Caenorhabditis elegans SNF chromatin remodeling Complex component (snfc-5)

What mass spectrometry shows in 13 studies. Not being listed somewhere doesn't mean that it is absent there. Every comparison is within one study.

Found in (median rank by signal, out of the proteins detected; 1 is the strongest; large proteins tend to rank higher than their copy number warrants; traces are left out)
- embryo; no. 1100 of 1900 (1 study)
- whole organism; no. 2600 of 5200 (2 studies, 2500 to 2800)
- whole body; no. 2800 of 5100 (3 studies, 1400 to 2900)
- whole animal; no. 2900 of 5000 (3 studies, 2600 to 3900)
- young adult; no. 3400 of 5400 (1 study)

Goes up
- day 6 vs day 0, wild type, in insoluble protein aggregates from Caenorhabditis elegans: 1.8-fold (n=3)
- ufd-3 mutant vs wild type, in whole Caenorhabditis elegans worms: 3-fold (n=3)
- added Sip1 vs no added chaperone, in insoluble fraction of lysate from non-synchronized hsp-17 deletion Caenorhabditis elegans heated at 37 °C: 1.9-fold (n=4)
- 200 µg/mL silica nanoparticles vs water mock control, in whole 4-day-old adult Caenorhabditis elegans EG1285 unc-47p::GFP GABAergic reporter worms: 1.8-fold (n=6)
- cisplatin (300 ug/ml, 6 h) vs untreated, in sek-1 mutants, in 1-day-old adult Caenorhabditis elegans sek-1 mutant worms: 1.4-fold (n=4)

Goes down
- added Hsp17 vs no added chaperone, in soluble fraction of lysate from non-synchronized hsp-17 deletion Caenorhabditis elegans heated at 37 °C: 1.5-fold (n=4)
- added Sip1 vs no added chaperone, in soluble fraction of lysate from non-synchronized hsp-17 deletion Caenorhabditis elegans heated at 37 °C: 1.5-fold (n=4)